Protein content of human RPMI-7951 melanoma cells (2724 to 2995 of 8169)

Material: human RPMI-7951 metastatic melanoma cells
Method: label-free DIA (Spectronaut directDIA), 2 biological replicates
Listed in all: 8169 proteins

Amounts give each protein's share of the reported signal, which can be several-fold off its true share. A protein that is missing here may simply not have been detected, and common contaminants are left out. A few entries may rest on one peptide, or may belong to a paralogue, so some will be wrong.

gene	name	abundance (ppm)
EML3	Echinoderm microtubule-associated protein-like 3	47
TATDN1	Deoxyribonuclease TATDN1	47
DNAL4	Dynein axonemal light chain 4	47
PTBP3	Polypyrimidine tract-binding protein 3	47
ALG1	Chitobiosyldiphosphodolichol beta-mannosyltransferase	47
TMEM160	Transmembrane protein 160	47
SERPINE2	Glia-derived nexin	47
CYP27A1	Sterol 26-hydroxylase, mitochondrial	47
SPN	Leukosialin	47
SMARCA2	SWI/SNF-related matrix-associated actin-dependent regulator of chromatin subfamily A member 2	47
PRPF38B	Pre-mRNA-splicing factor 38B	47
EMG1	Ribosomal RNA small subunit methyltransferase NEP1	47
GEMIN5	Gem-associated protein 5	47
YME1L1	ATP-dependent zinc metalloprotease YME1L1	47
AARS2	Alanine--tRNA ligase, mitochondrial	47
GLT8D1	Glycosyltransferase 8 domain-containing protein 1	47
TNFAIP2	Tumor necrosis factor alpha-induced protein 2	47
MPG	DNA-3-methyladenine glycosylase	47
TLE1	Transducin-like enhancer protein 1	47
KRI1	Protein KRI1 homolog	47
PRCC	Proline-rich protein PRCC	47
SLC4A1AP	Kanadaptin	47
UTP18	U3 small nucleolar RNA-associated protein 18 homolog	47
NHERF2	Na(+)/H(+) exchange regulatory cofactor NHE-RF2	47
ANKRD17	Ankyrin repeat domain-containing protein 17	47
UBE2O	(E3-independent) E2 ubiquitin-conjugating enzyme	47
DPM3	Dolichol-phosphate mannosyltransferase subunit 3	47
SCO1	Protein SCO1 homolog, mitochondrial	47
RCL1	RNA 3'-terminal phosphate cyclase-like protein	47
BGN	Biglycan	47
MAP1B	Microtubule-associated protein 1B	47
JAGN1	Protein jagunal homolog 1	47
TIMM8A	Mitochondrial import inner membrane translocase subunit Tim8 A	47
LRRC57	Leucine-rich repeat-containing protein 57	47
STRN4	Striatin-4	47
SF3A2	Splicing factor 3A subunit 2	46
TVP23C/TVP23B	Golgi apparatus membrane protein TVP23 homolog C	46
SERPINB2	Plasminogen activator inhibitor 2	46
RAI14	Ankycorbin	46
NPM3	Nucleoplasmin-3	46
PHC3	Polyhomeotic-like protein 3	46
GSDMD	Gasdermin-D	46
PPIL3	Peptidyl-prolyl cis-trans isomerase-like 3	46
MRPL28	Large ribosomal subunit protein bL28m	46
IRF2BP1	Interferon regulatory factor 2-binding protein 1	46
METAP2	Methionine aminopeptidase 2	46
PCBP3	Poly(rC)-binding protein 3	46
MOV10	Helicase MOV-10	46
OSBPL3	Oxysterol-binding protein-related protein 3	46
DHRS7	Dehydrogenase/reductase SDR family member 7	46
PAPOLA	Poly(A) polymerase alpha	46
MYO18A	Unconventional myosin-XVIIIa	46
DDX31	ATP-dependent DNA helicase DDX31	46
FMR1	Fragile X messenger ribonucleoprotein 1	46
TM9SF1	Transmembrane 9 superfamily member 1	46
HLA-DRA	HLA class II histocompatibility antigen, DR alpha chain	46
BET1L	BET1-like protein	46
CYB5A	Cytochrome b5	46
UBQLN4	Ubiquilin-4	46
UBQLN1	Ubiquilin-1	46
SDSL	Serine dehydratase-like	46
SUN2	SUN domain-containing protein 2	46
RBCK1	RanBP-type and C3HC4-type zinc finger-containing protein 1	46
RB1	Retinoblastoma-associated protein	46
PDXDC1	Pyridoxal-dependent decarboxylase domain-containing protein 1	46
OXA1L	Mitochondrial inner membrane protein OXA1L	46
PDP1	[Pyruvate dehydrogenase [acetyl-transferring]]-phosphatase 1, mitochondrial	46
WASHC4	WASH complex subunit 4	46
PHAX	Phosphorylated adapter RNA export protein	46
CBS	Cystathionine beta-synthase	46
DHX8	ATP-dependent RNA helicase DHX8	46
PKN2	Serine/threonine-protein kinase N2	46
DNAJC10	DnaJ homolog subfamily C member 10	45
LRP1B	Low-density lipoprotein receptor-related protein 1B	45
POGZ	Pogo transposable element with ZNF domain	45
FAP	Prolyl endopeptidase FAP	45
DIDO1	Death-inducer obliterator 1	45
NELFB	Negative elongation factor B	45
NUP58	Nucleoporin p58/p45	45
HIKESHI	Protein Hikeshi	45
COQ6	Ubiquinone biosynthesis monooxygenase COQ6, mitochondrial	45
PARP4	Protein mono-ADP-ribosyltransferase PARP4	45
FTL	Ferritin light chain	45
UBE2L6	Ubiquitin/ISG15-conjugating enzyme E2 L6	45
ATP6V1C1	V-type proton ATPase subunit C 1	45
CCDC22	Coiled-coil domain-containing protein 22	45
ARPIN	Arpin	45
TMEM205	Transmembrane protein 205	45
CLIP1	CAP-Gly domain-containing linker protein 1	45
NUFIP2	FMR1-interacting protein NUFIP2	45
BRK1	Protein BRICK1	45
EMC6	ER membrane protein complex subunit 6	45
PTPRF	Receptor-type tyrosine-protein phosphatase F	45
PALS2	Protein PALS2	45
ERMP1	Endoplasmic reticulum metallopeptidase 1	45
RIN1	Ras and Rab interactor 1	45
CPD	Carboxypeptidase D	45
NCLN	BOS complex subunit NCLN	45
GATAD2B	Transcriptional repressor p66-beta	45
CDK9	Cyclin-dependent kinase 9	45
EEFSEC	Selenocysteine-specific elongation factor	45
LZTFL1	Leucine zipper transcription factor-like protein 1	45
POLR2L	DNA-directed RNA polymerases I, II, and III subunit RPABC5	45
POLD2	DNA polymerase delta subunit 2	45
SWAP70	Switch-associated protein 70	45
POP5	Ribonuclease P/MRP protein subunit POP5	45
INTS14	Integrator complex subunit 14	45
COPS7A	COP9 signalosome complex subunit 7a	44
APPL2	DCC-interacting protein 13-beta	44
SRGAP1	SLIT-ROBO Rho GTPase-activating protein 1	44
CHORDC1	Cysteine and histidine-rich domain-containing protein 1	44
TSSC4	U5 small nuclear ribonucleoprotein TSSC4	44
WRNIP1	ATPase WRNIP1	44
MRPS25	Small ribosomal subunit protein mS25	44
PPP2R5E	Serine/threonine-protein phosphatase 2A 56 kDa regulatory subunit epsilon isoform	44
MCAM	Cell surface glycoprotein MUC18	44
WASHC5	WASH complex subunit 5	44
ISOC2	Isochorismatase domain-containing protein 2	44
PSMG1	Proteasome assembly chaperone 1	44
PTRHD1	Putative peptidyl-tRNA hydrolase PTRHD1	44
YTHDF1	YTH domain-containing family protein 1	44
FBXL18	F-box/LRR-repeat protein 18	44
MRPL3	Large ribosomal subunit protein uL3m	44
GTF2B	Transcription initiation factor IIB	44
MT-ND4	NADH-ubiquinone oxidoreductase chain 4	44
POLR2G	DNA-directed RNA polymerase II subunit RPB7	44
NUDT3	Diphosphoinositol polyphosphate phosphohydrolase 1	44
OPA3	Optic atrophy 3 protein	44
SH3BP1	SH3 domain-binding protein 1	44
PPP1R2	Protein phosphatase inhibitor 2	44
DERL2	Derlin-2	44
TAMM41	Phosphatidate cytidylyltransferase, mitochondrial	44
LACTB	Serine beta-lactamase-like protein LACTB, mitochondrial	44
ARL2	ADP-ribosylation factor-like protein 2	44
MRPL14	Large ribosomal subunit protein uL14m	44
CCDC9	Coiled-coil domain-containing protein 9	44
NACC1	Nucleus accumbens-associated protein 1	44
SDF2	Stromal cell-derived factor 2	44
KRR1	KRR1 small subunit processome component homolog	44
MRPL4	Large ribosomal subunit protein uL4m	44
ITGA6	Integrin alpha-6	44
KRT18	Keratin, type I cytoskeletal 18	44
ATP6V1D	V-type proton ATPase subunit D	44
CYB561A3	Lysosomal membrane ascorbate-dependent ferrireductase CYB561A3	44
ELOVL5	Very long chain fatty acid elongase 5	44
FBXO7	F-box only protein 7	44
MRPS31	Small ribosomal subunit protein mS31	44
KYAT3	Kynurenine--oxoglutarate transaminase 3	44
PEF1	Peflin	44
RPRD2	Regulation of nuclear pre-mRNA domain-containing protein 2	44
ATG7	Ubiquitin-like modifier-activating enzyme ATG7	44
RAB5C	Ras-related protein Rab-5C	44
SBF1	Myotubularin-related protein 5	44
NUDT19	Acyl-coenzyme A diphosphatase NUDT19	44
ACSF2	Medium-chain acyl-CoA ligase ACSF2, mitochondrial	44
ZC3H11A	Zinc finger CCCH domain-containing protein 11A	43
GOLM1	Golgi membrane protein 1	43
AGTRAP	Type-1 angiotensin II receptor-associated protein	43
NIBAN1	Protein Niban 1	43
BABAM1	BRISC and BRCA1-A complex member 1	43
MEPCE	7SK snRNA methylphosphate capping enzyme	43
ROCK1	Rho-associated protein kinase 1	43
MRPS24	Small ribosomal subunit protein uS3m	43
PYM1	Partner of Y14 and mago	43
RRP15	RRP15-like protein	43
KIF13B	Kinesin-like protein KIF13B	43
RSF1	Remodeling and spacing factor 1	43
NUBP1	Cytosolic Fe-S cluster assembly factor NUBP1	43
AACS	Acetoacetyl-CoA synthetase	43
TMEM237	Transmembrane protein 237	43
LYPLAL1	Lysophospholipase-like protein 1	43
MFSD12	Major facilitator superfamily domain-containing protein 12	43
CZIB	CXXC motif containing zinc binding protein	43
SLC35A4	SLC35A4 upstream open reading frame protein	43
NDUFS4	NADH dehydrogenase [ubiquinone] iron-sulfur protein 4, mitochondrial	43
WDR74	WD repeat-containing protein 74	43
ELP1	Elongator complex protein 1	43
SERF2	Small EDRK-rich factor 2	43
RRP8	Ribosomal RNA-processing protein 8	43
CHAMP1	Chromosome alignment-maintaining phosphoprotein 1	43
ACSS2	Acetyl-coenzyme A synthetase, cytoplasmic	43
LSG1	Large subunit GTPase 1 homolog	43
MCU	Calcium uniporter protein, mitochondrial	43
PEX14	Peroxisomal membrane protein PEX14	43
CCS	Copper chaperone for superoxide dismutase	43
NEU1	Sialidase-1	43
ANLN	Anillin	43
ADPGK	ADP-dependent glucokinase	43
NUMB	Protein numb homolog	43
MRPS15	Small ribosomal subunit protein uS15m	43
TMEM115	Transmembrane protein 115	43
NOP16	Nucleolar protein 16	43
ZNF598	E3 ubiquitin-protein ligase ZNF598	43
SEC16A	Protein transport protein Sec16A	43
MSI2	RNA-binding protein Musashi homolog 2	43
TRIP6	Thyroid receptor-interacting protein 6	43
NDUFA6	NADH dehydrogenase [ubiquinone] 1 alpha subcomplex subunit 6	43
CDS2	Phosphatidate cytidylyltransferase 2	43
COX7A2L	Cytochrome c oxidase subunit 7A2-like, mitochondrial	43
IDE	Insulin-degrading enzyme	43
RABL6	Rab-like protein 6	43
NDUFAF3	NADH dehydrogenase [ubiquinone] 1 alpha subcomplex assembly factor 3	42
NDUFA3	NADH dehydrogenase [ubiquinone] 1 alpha subcomplex subunit 3	42
ZC3H4	Zinc finger CCCH domain-containing protein 4	42
SSU72	RNA polymerase II subunit A C-terminal domain phosphatase SSU72	42
UBL5	Ubiquitin-like protein 5	42
SPG21	Maspardin	42
FAM114A2	Protein FAM114A2	42
ZC3H13	Zinc finger CCCH domain-containing protein 13	42
L1CAM	Neural cell adhesion molecule L1	42
PPM1B	Protein phosphatase 1B	42
GTF3C2	General transcription factor 3C polypeptide 2	42
SURF6	Surfeit locus protein 6	42
EPB41L1	Band 4.1-like protein 1	42
YTHDF2	YTH domain-containing family protein 2	42
YY1	Transcriptional repressor protein YY1	42
SELENOH	Selenoprotein H	42
MT-CO1	Cytochrome c oxidase subunit 1	42
CAMK2D	Calcium/calmodulin-dependent protein kinase type II subunit delta	42
PPM1F	Protein phosphatase 1F	42
GNAO1	Guanine nucleotide-binding protein G(o) subunit alpha	42
SRPK2	SRSF protein kinase 2	42
UAP1	UDP-N-acetylhexosamine pyrophosphorylase	42
LNPK	Endoplasmic reticulum junction formation protein lunapark	42
INTS13	Integrator complex subunit 13	42
DMAC1	Distal membrane-arm assembly complex protein 1	42
MTA3	Metastasis-associated protein MTA3	42
PELO	Protein pelota homolog	42
TMOD2	Tropomodulin-2	42
GULP1	PTB domain-containing engulfment adapter protein 1	42
TBRG4	FAST kinase domain-containing protein 4	42
CDK11B	Cyclin-dependent kinase 11B	42
CAB39	Calcium-binding protein 39	42
DCAF8	DDB1- and CUL4-associated factor 8	42
ABHD11	sn-1-specific diacylglycerol lipase ABHD11	42
HK2	Hexokinase-2	42
VPS25	Vacuolar protein-sorting-associated protein 25	42
RBBP5	Retinoblastoma-binding protein 5	42
KANK1	KN motif and ankyrin repeat domain-containing protein 1	42
ATG9A	Autophagy-related protein 9A	42
XRN1	5'-3' exoribonuclease 1	42
DHTKD1	2-oxoadipate dehydrogenase complex component E1	42
RSL24D1	Probable ribosome biogenesis protein RLP24	42
FBLIM1	Filamin-binding LIM protein 1	42
UTP6	U3 small nucleolar RNA-associated protein 6 homolog	42
CDK2	Cyclin-dependent kinase 2	41
DDX41	Probable ATP-dependent RNA helicase DDX41	41
VPS33B	Vacuolar protein sorting-associated protein 33B	41
EMC4	ER membrane protein complex subunit 4	41
SQSTM1	Sequestosome-1	41
DHX57	Putative ATP-dependent RNA helicase DHX57	41
TIMMDC1	Complex I assembly factor TIMMDC1, mitochondrial	41
MRPS10	Small ribosomal subunit protein uS10m	41
MRPS16	Small ribosomal subunit protein bS16m	41
GOLGA2	Golgin subfamily A member 2	41
MOXD1	DBH-like monooxygenase protein 1	41
ALG2	Alpha-1,3/1,6-mannosyltransferase ALG2	41
ORC3	Origin recognition complex subunit 3	41
WASH3P/WASH2P	Putative WAS protein family homolog 3	41
TMEM65	Transmembrane protein 65	41
UBQLN2	Ubiquilin-2	41
MTOR	Serine/threonine-protein kinase mTOR	41
SPAG9	C-Jun-amino-terminal kinase-interacting protein 4	41
SCAMP2	Secretory carrier-associated membrane protein 2	41
HMG20A	High mobility group protein 20A	41
RABL3	Rab-like protein 3	41
DCAF7	DDB1- and CUL4-associated factor 7	41
NOC4L	Nucleolar complex protein 4 homolog	41
PACSIN3	Protein kinase C and casein kinase substrate in neurons protein 3	41
COL2A1	Collagen alpha-1(II) chain	41
AFAP1	Actin filament-associated protein 1	41
PSME3IP1	PSME3-interacting protein	41